## argF Ornithine carbamoyltransferase subunit F in Escherichia coli

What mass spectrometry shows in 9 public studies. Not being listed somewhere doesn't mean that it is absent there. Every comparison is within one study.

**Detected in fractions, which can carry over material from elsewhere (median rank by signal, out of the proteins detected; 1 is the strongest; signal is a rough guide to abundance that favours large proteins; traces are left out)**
• culture medium (Escherichia phage lambda with Escherichia coli) | rank 330 of 1500 (1 study)

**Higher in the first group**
• uropathogenic Escherichia coli CFT073 cells grown in MOPS glucose minimal medium | aerobic vs anaerobic growth, wild type | 5.3x (n=3)
• Escherichia coli K-12 MG1655 cells grown in Gutnick minimal medium and nitrogen-starved for 24 h | hfq deletion vs wild type | 5x (n=3)
• Escherichia coli BW25113 cells grown in M9 minimal medium | argR deletion vs wild type, both in glucose | 9.2x (n=3)
• Escherichia coli BW25113 cells grown in M9 minimal medium | argR deletion vs wild type, both in glucose plus L-arginine | 310x (n=3)
• engineered E. coli strain MX203 cultures | 0.5 mM IPTG vs no IPTG, phaB plasmid | 4.5x (n=3)

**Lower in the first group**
• Escherichia coli K-12 cells | editing-deficient IleRS vs wild-type IleRS, both with clpB deletion and valine added | 1.5x (n=4)
• Escherichia coli K-12 cells | editing-deficient IleRS vs wild-type IleRS, both with clpB deletion and norvaline added | 2x (n=4)
• Escherichia coli K-12 cells | valine added vs no addition, editing-deficient IleRS | 1.8x (n=4)
• Escherichia coli K-12 MG1655 cells grown in Gutnick minimal medium and nitrogen-starved for 24 h | sdsR deletion vs wild type | 1.6x (n=3)
• Escherichia coli ATCC 25922 cultures in LB medium | recA deletion vs wild type, both treated with ciprofloxacin | 5.9x (n=6)
• Escherichia coli BW25113 cells grown in M9 minimal medium | glucose plus L-arginine vs glucose only, wild type | 30x (n=3)
• Escherichia coli cells grown in M9 minimal medium | glucose plus casamino acids vs glucose only, strain LY177 | quantified only in LY177 glucose (n=3)
• soluble fraction of E. coli delta metC cells grown in minimal medium to stationary phase | Resc4 expression vs natural metC expression | 1.8x (n=3)

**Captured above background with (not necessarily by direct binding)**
• probe-labelled proteins enriched from live Escherichia coli K12 ΔpdxJ cells | PL8 probe enrichment vs DMSO | 2.9x (n=3)